Chlorocebus sabaeus Cytochrome c oxidase assembly factor COX16 (COX16) [A0A0D9RKP2]

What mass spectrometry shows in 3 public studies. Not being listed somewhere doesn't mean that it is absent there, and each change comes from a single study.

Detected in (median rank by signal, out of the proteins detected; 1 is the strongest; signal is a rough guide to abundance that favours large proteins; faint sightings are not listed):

  COS-7 cells | no. 1300 of 7900 (1 study)
  Vero E6 cells | no. 1100 of 5100 (2 studies, 700 to 1600)
  Vero E6 cells (Chlorocebus sabaeus with Severe acute respiratory syndrome coronavirus 2) | no. 1600 of 5200 (2 studies, 960 to 2200)

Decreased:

  SARS-CoV-2 infection (24 h) vs mock [Vero E6 African green monkey kidney cells]: 1.3-fold (n=3)